== rpoY (DNA-directed RNA polymerase subunit epsilon) in Staphylococcus aureus ==

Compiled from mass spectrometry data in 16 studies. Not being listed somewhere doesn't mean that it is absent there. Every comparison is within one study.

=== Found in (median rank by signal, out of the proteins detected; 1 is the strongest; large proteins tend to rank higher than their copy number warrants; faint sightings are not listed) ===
- cultured cells; rank 410 of 1500 (16 studies, middle half 280 to 740)

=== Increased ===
- stationary phase vs exponential phase [Staphylococcus aureus NCTC8325 cultures in Mueller-Hinton broth]: 4.8x (n=4)

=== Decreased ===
- growth on bovine serum vs growth on BHI [Staphylococcus aureus JE2 (MRSA) cultures grown on agar]: 5.4x (n=5)
- growth in milk vs growth on BHI [Staphylococcus aureus JE2 (MRSA) cultures grown on agar]: 4.7x (n=5)